B4FAQ9 (DREPP4 protein) in Zea mays

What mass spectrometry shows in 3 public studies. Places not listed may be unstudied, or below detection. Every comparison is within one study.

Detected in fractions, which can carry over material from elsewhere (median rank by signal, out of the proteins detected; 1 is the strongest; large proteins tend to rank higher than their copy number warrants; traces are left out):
- leaf, depleted of abundant proteins; rank 24 of 2100 (1 study)
- root, soluble fraction; rank 120 of 1100 (1 study)
- root apoplast, apoplastic fluid; rank 260 of 1200 (1 study)